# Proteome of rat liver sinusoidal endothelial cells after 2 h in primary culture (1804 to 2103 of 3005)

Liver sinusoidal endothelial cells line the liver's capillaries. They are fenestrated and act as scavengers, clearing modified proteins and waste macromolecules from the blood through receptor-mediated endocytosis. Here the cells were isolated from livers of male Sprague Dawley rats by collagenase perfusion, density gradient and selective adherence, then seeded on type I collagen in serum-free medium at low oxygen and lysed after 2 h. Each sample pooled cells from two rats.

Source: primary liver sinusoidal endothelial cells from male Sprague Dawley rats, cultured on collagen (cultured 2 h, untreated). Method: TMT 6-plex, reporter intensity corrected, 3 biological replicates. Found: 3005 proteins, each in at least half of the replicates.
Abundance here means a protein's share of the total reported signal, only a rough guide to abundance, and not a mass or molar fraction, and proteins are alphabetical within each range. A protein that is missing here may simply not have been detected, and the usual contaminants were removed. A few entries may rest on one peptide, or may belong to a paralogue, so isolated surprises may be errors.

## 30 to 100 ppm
Alpha-1-macroglobulin (A1m) [Q63041]; Arylacetamide deacetylase (Aadac) [Q9QZH8]; ATP-binding cassette sub-family D member 3 (Abcd3) [P16970]; Putative protein-lysine deacylase ABHD14B (Abhd14b) [Q6DGG1]; Complex I assembly factor ACAD9, mitochondrial (Acad9) [B1WC61]; Golgi resident protein GCP60 (Acbd3) [Q7TNY6]; Peroxisomal acyl-coenzyme A oxidase 1 (Acox1) [P07872]; Acid phosphatase 6, lysophosphatidic (Acp6) [Q4FZU0]; Long-chain-fatty-acid--CoA ligase 4 (Acsl4) [O35547].
ARP10 actin-related protein 10 homolog (S. cerevisiae) (Actr10) [Q5M9F7]; Adhesion G protein-coupled receptor L2 (Adgrl2) [O88923]; Alcohol dehydrogenase 1 (Adh1) [P06757]; Kynurenine formamidase (Afmid) [M0RC77]; Adenylate kinase 4, mitochondrial (Ak4) [Q9WUS0]; Aldo-keto reductase family 1 member B7 (Akr1b7) [Q5RJP0]; 3-alpha-hydroxysteroid dehydrogenase (Akr1c9) [P23457]; 1,5-anhydro-D-fructose reductase (Akr1e2) [Q5U1Y4]; Aflatoxin B1 aldehyde reductase member 2 (Akr7a2) [Q8CG45].
AMP deaminase 2 (Ampd2) [Q02356]; Acylamino-acid-releasing enzyme (Apeh) [P13676]; Adaptor protein, phosphotyrosine-interacting with PH domain and leucine zipper 1 (Appl1) [D3ZWA8]; ADP-ribosylation factor GTPase-activating protein 2 (Arfgap2) [Q3MID3]; Rho guanine nucleotide exchange factor 2 (Arhgef2) [Q5FVC2]; ADP-ribosylation factor-like GTPase 8A (Arl8a) [D3ZPP2]; ATPase H+-transporting V1 subunit H (Atp6v1h) [E9PTI1]; UPF0729 protein C18orf32 homolog (B1WC88); BAG family molecular chaperone regulator 5 (Bag5) [Q5QJC9].
Bromodomain adjacent to zinc finger domain protein 1B (Baz1b) [G3V661]; Biphenyl hydrolase-like (Bphl) [Q3B8N9]; BRO1 domain-containing protein BROX (Brox) [Q4V8K5]; Bone marrow stromal antigen 2 (Bst2) [Q811A2]; Protein BUD31 homolog (Bud31) [O70454]; Complement C3 (C3) [P01026]; Caspase 7, isoform CRA_c (Casp7) [O88550]; Cbx5 protein (Cbx5) [B2RYU7]; CD151 antigen (Cd151) [Q9QZA6].
CD302 antigen (Cd302) [Q5FVR3]; CD63 antigen (Cd63) [P28648]; CD82 antigen (Cd82) [O70352]; CD99 molecule (Xg blood group) (Cd99) [B4F7A5]; Cdc42 effector protein 1 (Cdc42ep1) [A1A5P0]; Cell division cycle 5-like protein (Cdc5l) [O08837]; Cadherin-2 (Cdh2) [Q9Z1Y3]; Cyclin-dependent kinase 2 (Cdk2) [Q63699]; CDK5 regulatory subunit-associated protein 3 (Cdk5rap3) [Q9JLH7].
Cerebellar degeneration-related protein 2-like (Cdr2l) [D4ABP3]; CUGBP Elav-like family member 1 (Celf1) [Q4QQT3]; Choline/ethanolaminephosphotransferase 1 (Cept1) [Q6AXM5]; Craniofacial development protein 1 (Cfdp1) [Q75UQ2]; Chromatin-modifying protein 4B-like 1 (Chmp4bl1) [D4A9Z8]; C-type lectin domain family 10 member A (Clec10a) [P49301]; C-type lectin domain family 4 member F (Clec4f) [P10716]; Collagen type IV alpha 2 chain (Col4a2) [F1M6Q3]; Commd1 protein (Commd1) [B0BNB1].
COMM domain containing 2 (Predicted), isoform CRA_c (Commd2) [D3ZLN7]; COP9 signalosome complex subunit 8 (Cops8) [Q6P4Z9]; Coronin (Coro2b) [F1LMV9]; Oxygen-dependent coproporphyrinogen-III oxidase, mitochondrial (Cpox) [Q3B7D0]; Carnitine O-palmitoyltransferase 1, liver isoform (Cpt1a) [P32198]; Protein disulfide isomerase Creld1 (Creld1) [Q4V7F2]; C-terminal-binding protein 2 (Ctbp2) [Q9EQH5]; Transcriptional repressor CTCF (Ctcf) [Q9R1D1]; Beta-catenin-like protein 1 (Ctnnbl1) [Q4V8K2].
Cullin-3 (Cul3) [B5DF89]; Cullin-5 (Cul5) [Q9JJ31]; Protein CutA (Cuta) [Q6MGD0]; Cytochrome b-245 light chain (Cyba) [Q62737]; Cytochrome P450 2A1 (Cyp2a1/Cyp2a2) [P11711]; Cytochrome P450 2C6 (Cyp2c6) [P05178]; Cytochrome P450 2E1 (Cyp2e1) [P05182]; DDRGK domain-containing 1 (Ddrgk1) [D3ZAS9]; DEAD (Asp-Glu-Ala-Asp) box polypeptide 19a (Ddx19a) [Q68FX3].
Neutrophil antibiotic peptide NP-1 (Defa) [Q62716]; 2-oxoadipate dehydrogenase complex component E1 (Dhtkd1) [Q4KLP0]; Disks large-associated protein 4 (Dlgap4) [P97839]; Dynein axonemal heavy chain 1 (Dnah1) [Q63164]; DnaJ (Hsp40) homolog, subfamily B, member 4 (Dnajb4) [Q5XIP0]; Dedicator of cyto-kinesis 1 (Dock1) [D3ZZW1]; Dolichyl-phosphate mannosyltransferase subunit 1, catalytic (Dpm1) [D4A8N1]; Protein Dr1 (Dr1) [Q5XI68]; DSCR3 arrestin fold-containing (Dscr3) [E9PU42].
Deltex E3 ubiquitin ligase 3L (Dtx3l) [D3Z8X6]; Dynein light chain 2, cytoplasmic (Dynll2) [Q78P75]; Enhancer of mRNA-decapping protein 4 (Edc4) [Q3ZAV8]; Endothelial differentiation-related factor 1 (Edf1) [P69736]; Eukaryotic translation initiation factor 1 (Eif1) [B0K008]; Eukaryotic translation initiation factor 2A (Eif2a) [D3ZUV3]; ENAH, actin regulator (Enah) [Q5XHX3]; Ectonucleoside triphosphate diphosphohydrolase 5 (Entpd5) [Q6P6S9]; ERG, ETS transcription factor (Erg) [D4A3D6].
ER lipid raft-associated 1 (Erlin1) [B1WBY7]; Exocyst complex component 1 (Exoc1) [F1LQN9]; Fatty-acid amide hydrolase 1 (Faah) [P97612]; FAS-associated death domain protein (Fadd) [Q8R2E7]; Oxaloacetate tautomerase FAHD1, mitochondrial (Fahd1) [Q6AYQ8]; Family with sequence similarity 45, member A (Fam45a) [F1LNS2]; Family with sequence similarity 98, member B (Fam98b) [D4AE02]; Fructosamine-3-kinase-related protein (Fn3krp) [B2RYN1]; Protein farnesyltransferase/geranylgeranyltransferase type-1 subunit alpha (Fnta) [Q04631].
Ferric-chelate reductase 1 (Frrs1) [D4A8Z3]; RNA-binding protein FXR1 (Fxr1) [Q5XI81]; FYVE and coiled-coil domain containing 1 (Predicted) (Fyco1) [D3Z9D2]; GA repeat binding protein, alpha (Predicted) (Gabpa) [D4ACQ9]; UDP-glucose 4-epimerase (Gale) [P18645]; Galactose mutarotase (Galm) [Q66HG4]; Trifunctional purine biosynthetic protein adenosine-3 (Gart) [G3V918]; Guanylate-binding protein 5 (Gbp5) [F1M9F6]; Glutamate--cysteine ligase catalytic subunit (Gclc) [P19468].
Golgi-associated, gamma adaptin ear-containing, ARF-binding protein 1 (Gga1) [Q5FVF3]; ARF GTPase-activating protein GIT2 (Git2) [Q66H91]; Golgi apparatus protein 1 (Glg1) [Q62638]; Glutaredoxin-1 (Glrx) [Q9ESH6]; Glutaminase kidney isoform, mitochondrial (Gls) [P13264]; Glutamine synthetase (Glul) [P09606]; GMP synthase [glutamine-hydrolyzing] (Gmps) [Q4V7C6]; Glucosamine-6-phosphate isomerase (Gnpda1) [M0RCH5]; 2-Hydroxyacid oxidase 2 (Hao2) [Q07523].
Hepatoma-derived growth factor-related protein 2 (Hdgfl2) [Q925G1]; Hepatoma-derived growth factor-related protein 3 (Hdgfl3) [Q923W4]; Protein HEXIM1 (Hexim1) [Q5M9G1]; Porphobilinogen deaminase (Hmbs) [P19356]; Heme oxygenase 2 (Hmox2) [P23711]; Isoleucine-tRNA synthetase (Predicted) (Iars) [F1LS86]; Isocitrate dehydrogenase [NAD] subunit beta, mitochondrial (Idh3B) [Q68FX0]; Protein Red (Ik) [Q66HG8]; Interleukin-6 receptor subunit beta (Il6st) [P40190].
Interleukin enhancer-binding factor 2 (Ilf2) [Q7TP98]; Protein IMPACT (Impact) [Q5GFD9]; Inverted formin, FH2 and WH2 domain containing (Inf2) [E9PT22]; Junctional adhesion molecule C (Jam3) [Q68FQ2]; Jupiter microtubule associated homolog 2 (Jpt2) [Q5BK20]; Transcription factor JunB (Junb/Jun/Jund) [P24898]; KN motif and ankyrin repeat domain-containing protein 2 (Kank2) [D3ZD05]; Importin subunit alpha-6 (Kpna5/Kpna1) [Q56R16]; Hepatitis B virus x interacting protein (Predicted), isoform CRA_a (Lamtor5) [D3ZF11].
Coiled-coil-helix-coiled-coil-helix domain containing 2 (LOC100911516) [M0R785]; Prolow-density lipoprotein receptor-related protein 1 (Lrp1) [G3V928]; LDL receptor-related protein 12 (Lrp12) [D3ZCF7]; Leucine-rich repeat-containing 47 (Lrrc47) [F1LT49]; Leucine zipper protein 1 (Luzp1) [Q9ESV1]; Mitogen-activated protein kinase kinase 6 (Map2k6) [Q925D6]; MAP kinase-activated protein kinase 3 (Mapkapk3) [Q66H84]; Microtubule-associated protein tau (Mapt) [P19332]; Major facilitator superfamily domain-containing 1 (Mfsd1) [D3ZV75].
Microsomal glutathione S-transferase 3 (Mgst3) [D4ADS4]; Myosin phosphatase Rho-interacting protein (Mprip) [Q9ERE6]; Metallothionein-2 (Mt2) [P04355]; Myotubularin related protein 2 (Predicted), isoform CRA_b (Mtmr2) [D3ZA31]; Myb-binding protein 1A (Mybbp1a) [O35821]; Nuclear autoantigenic sperm protein (Nasp) [Q66HD3]; NADH dehydrogenase [ubiquinone] 1 alpha subcomplex subunit 10, mitochondrial (Ndufa10) [Q561S0]; NADH:ubiquinone oxidoreductase subunit A13 (Ndufa13) [F1LZC5]; NADH dehydrogenase [ubiquinone] 1 alpha subcomplex subunit 6 (Ndufa6) [D4A3V2].
Nuclear factor 1 (Nfia) [O70188]; NHL repeat-containing 3 (Nhlrc3) [D4A2F6]; Ninjurin-1 (Ninj1) [P70617]; Neurolysin, mitochondrial (Nln) [P42676]; Nucleolar and coiled-body phosphoprotein 1 (Nolc1) [P41777]; Nitric oxide synthase, inducible (Nos2) [Q06518]; Cytosolic purine 5'-nucleotidase (Nt5c2) [D3ZMY7]; Cytosolic Fe-S cluster assembly factor NUBP1 (Nubp1) [Q5I0L4]; Numb-like protein (Numbl) [A1L1I3].
Nucleoporin 205 (Nup205) [D4A7R3]; Nuclear pore complex protein Nup54 (Nup54) [P70582]; Nuclear pore complex protein Nup98-Nup96 (Nup98) [P49793]; 2'-5'-oligoadenylate synthase-like protein 1 (Oasl) [G3V645]; Oxysterol-binding protein (Osbp) [D4A9D8]; tRNA N6-adenosine threonylcarbamoyltransferase (Osgep) [Q9WVS2]; LOC64038 protein (Otulin) [B0BMY6]; Phosphatase domain-containing, paladin 1 (Pald1) [D3ZCT5]; Parp3 [Q5U2U3].
Parvin, beta (Parvb) [D3ZKG5]; Poly(rC)-binding protein 4 (Pcbp4) [D3ZCS3]; Prenylcysteine oxidase 1 (Pcyox1) [Q99ML5]; Sister chromatid cohesion protein PDS5 homolog B (Pds5b) [Q6TRW4]; Peflin (Pef1) [Q641Z8]; Phosphoribosylformylglycinamidine synthase-like (Pfas) [D4AB17]; Glycerol-3-phosphate phosphatase (Pgp) [D3ZDK7]; Pitrilysin metallepetidase 1 (Predicted) (Pitrm1) [D3ZUF9]; 1-phosphatidylinositol 4,5-bisphosphate phosphodiesterase gamma-1 (Plcg1) [P10686].
Perilipin (Plin3) [M0RA08]; Proline synthetase co-transcribed (Predicted) (Plpbp) [D3ZCA0]; Plexin B2 (Plxnb2) [D3ZQ57]; GDP-fucose protein O-fucosyltransferase 1 (Pofut1) [Q6EV70]; DNA-directed RNA polymerase subunit (Polr2i) [D4A531]; Serum paraoxonase/lactonase 3 (Pon3) [Q68FP2]; Pyrophosphatase (inorganic) 2 (Ppa2) [D4A830]; Peptidyl-prolyl cis-trans isomerase (Ppil1) [Q4KLI4]; Protein phosphatase 1, regulatory subunit 21 (Ppp1r21) [F1LYZ8].
Neurabin-2 (Ppp1r9b) [O35274]; Serine/threonine-protein phosphatase 2A 56 kDa regulatory subunit (Ppp2r5d) [F1MAA3]; Calcineurin subunit B type 1 (Ppp3r1) [P63100]; Serine/threonine-protein phosphatase 6 catalytic subunit (Ppp6c) [Q64620]; 5'-AMP-activated protein kinase catalytic subunit alpha-1 (Prkaa1) [P54645]; Vitamin K-dependent protein S (Pros1) [P53813]; Serine/threonine-protein kinase PRP4 homolog (Prp4k) [Q5RKH1]; Ribose-phosphate pyrophosphokinase 1 (Prps1/Prps2) [P60892]; Proteasome (Prosome, macropain) 26S subunit, non-ATPase, 5 (Predicted), isoform CRA_a (Psmd5) [G3V8G2].
26S proteasome non-ATPase regulatory subunit 9 (Psmd9) [Q9WTV5]; Histone H3.1 (Q6LED0); Dihydropteridine reductase (Qdpr) [P11348]; RAB32, member RAS oncogene family (Rab32) [D4AEG2]; Ras-related protein Rab-4B (Rab4b) [P51146]; RAD23 homolog A, nucleotide excision repair protein (Rad23a) [Q5XFX7]; mRNA export factor (Rae1) [Q3SWS8]; Ras-related protein Ral-A (Rala) [P63322]; Ras-related protein Rap-2b (Rap2b) [P61227].
Ras GTPase-activating protein 1 (Rasa1) [P50904]; Ribonucleoprotein PTB-binding 1 (Raver1) [Q5XI28]; Histone-binding protein RBBP7 (Rbbp7) [Q71UF4]; Copine-1-like (Rbm12) [Q6XLI7]; RNA-binding motif protein 17 (Rbm17) [Q6AY02]; RNA-binding motif protein, X chromosome retrogene-like (Rbmxrtl/Rbmxl1) [P84586]; retinol dehydrogenase 11 (all-trans/9-cis/11-cis) (Rdh11) [Q6AXX5]; All-trans-retinol 13,14-reductase (Retsat) [Q8VHE9]; GTP-binding protein Rheb (Rheb) [Q62639].
Rho family-interacting cell polarization regulator 1 (Ripor1) [Q4FZU8]; Ring finger protein 213 (Rnf213) [F1M0R1]; Rho-associated protein kinase 1 (Rock1) [Q63644]; Ribulose-phosphate 3-epimerase (Rpe) [A0A0G2JW38]; Small ribosomal subunit protein uS19 (Rps15) [P62845]; Small ribosomal subunit protein eS27 (Rps27/Rps27l) [Q71TY3]; Ras-related GTP-binding C (Rragc) [Q0D2L6]; Class I histocompatibility antigen, Non-RT1.A alpha-1 chain (RT1-Aw2) [P15978]; Protein S100-A1 (S100a1) [P35467].
Sorting and assembly machinery component 50 homolog (Samm50) [Q6AXV4]; Sarcosine dehydrogenase, mitochondrial (Sardh) [Q64380]; U4/U6.U5 tri-snRNP-associated protein 1 (Sart1) [Q5XIW8]; Secretory carrier-associated membrane protein 4 (Scamp4) [Q9ET20]; Succinate dehydrogenase complex subunit C (Sdhc) [Q641Z9]; RCG40648, isoform CRA_b (Sec23ip) [G3V8Q8]; SEC24 homolog B, COPII coat complex component (Sec24b) [D3ZW15]; RCG23282, isoform CRA_a (Sec61g) [A0A0G2K7E7]; Selenophosphate synthetase 1 (Sephs1) [D3ZFY0].
Septin-8 (Septin8) [B0BNF1]; Glia-derived nexin (Serpine2) [P07092]; Splicing factor 3A subunit 2 (Sf3a2) [Q6AXT8]; Sphingosine-1-phosphate lyase 1 (Sgpl1) [Q8CHN6]; SHC-transforming protein 1 (Shc1) [Q5M824]; Superkiller complex protein 8 (Skic8) [Q4V7A0]; Cationic amino acid transporter 2 (Slc7a2) [B5D5N9]; Sphingomyelin phosphodiesterase 2 (Smpd2) [Q9ET64]; RCG27500, isoform CRA_c (Snrpb2) [B5DEQ4].
Small nuclear ribonucleoprotein F (Snrpf) [D4AAT4]; RCG56468, isoform CRA_b (Snrpg) [B5DEP7]; NHP2-like protein 1 (Snu13) [P55770]; SNW domain-containing 1 (Snw1) [D4A8G7]; Sorting nexin-17 (Snx17) [Q6AYS6]; SPARC (Sparc) [P16975]; 3-oxo-5-alpha-steroid 4-dehydrogenase 1 (Srd5a1) [P24008]; Signal recognition particle subunit SRP54 (Srp54) [Q6AYB5]; Signal recognition particle subunit SRP72 (Srp72) [D4A7R0].
Serine and arginine repetitive matrix 1 (Srrm1) [B2RYB3]; Translocon-associated protein subunit gamma (Ssr3) [Q08013]; Stromal antigen 2 (Stag2) [D3ZXT2]; Signal transducing adapter molecule 2 (Stam2) [Q5XHY7]; Signal transducer and activator of transcription 5B (Stat5b) [P52632]; Stomatin-like protein 2, mitochondrial (Stoml2) [Q4FZT0]; Syntaxin-binding protein 2 (Stxbp2) [Q62753]; Sulfite oxidase, mitochondrial (Suox) [Q07116]; SPT16 homolog, facilitates chromatin-remodeling subunit (Supt16h) [D4A4J0].
Synapse associated protein 1, isoform CRA_a (Syap1) [F7F350]; Tax1-binding protein 3 (Tax1bp3) [Q4QQV1]; TBC1 domain family, member 2B (Tbc1d2b) [D3ZAF7]; Endothelial-specific receptor tyrosine kinase (Tek) [D3ZCD0]; Thrombomodulin (Thbd) [O35370]; Thrombospondin 1 (Thbs1) [A0A0G2JV24]; THUMP domain containing 1 (Thumpd1) [F7FA68]; Mitochondrial import inner membrane translocase subunit Tim13 (Timm13) [P62076]; RCG54610, isoform CRA_a (Timm50) [D3ZJX5].
Mitochondrial import inner membrane translocase subunit Tim8 A (Timm8a) [Q9WVA1]; Calcium load-activated calcium channel (Tmco1) [Q5I0H4]; Transmembrane emp24 protein transport domain containing 4 (Predicted), isoform CRA_b (Tmed4) [G3V6N2]; Thymosin beta-10 (Tmsb10) [P63312]; Toll-interacting protein (Tollip) [A2RUW1]; Mitochondrial import receptor subunit TOM34 (Tomm34) [Q3KRD5]; Translocating chain-associated membrane protein 1 (Tram1) [Q5XI41]; Similar to TRS85 homolog (Predicted) (Trappc8) [F1M9W9]; Tripartite motif protein 21 (Predicted), isoform CRA_a (Trim21) [D4ACF2].
Telomerase RNA component interacting RNase (Trir) [D3ZGR7]; Tetraspanin (Tspan7) [F1M8Y2]; Tissue-specific transplantation antigen P35B (Tsta3) [B0BNN0]; Tubulin beta chain (Tubb4a) [B4F7C2]; Ubiquitin-conjugating enzyme E2H (Ube2h) [M0R4P9]; UBX domain-containing protein 1 (Ubxn1) [Q499N6]; Ubiquitin recognition factor in ER-associated degradation protein 1 (Ufd1) [Q9ES53]; E3 UFM1-protein ligase 1 (Ufl1) [B2GV24]; UDP-glucuronosyltransferase 2B1 (Ugt2b1) [P09875].
UDP-glucuronosyltransferase 2B37 (Ugt2b37) [P19488]; Ubiquinol-cytochrome c reductase, complex III subunit X (Uqcr10) [A0A0G2K8Q8]; Uroporphyrinogen decarboxylase (Urod) [P32362]; Prefoldin subunit 3 (Vbp1) [M0R919]; Vacuolar protein-sorting-associated protein 25 (Vps25) [P0C0A1]; V-set and immunoglobulin domain-containing 4 (Vsig4) [F7FEU1]; RCG48807, isoform CRA_a (Washc3) [D3ZKX1]; Similar to CG13957-PA (Washc4) [D4A7I6]; Actin nucleation-promoting factor WASL (Wasl) [O08816].
Transcriptional coactivator YAP1 (Yap1) [Q2EJA0]; YTH N(6)-methyladenosine RNA-binding protein 3 (Ythdf3) [D3ZIY3]; Zinc metallopeptidase STE24 (Zmpste24) [D4A5K6].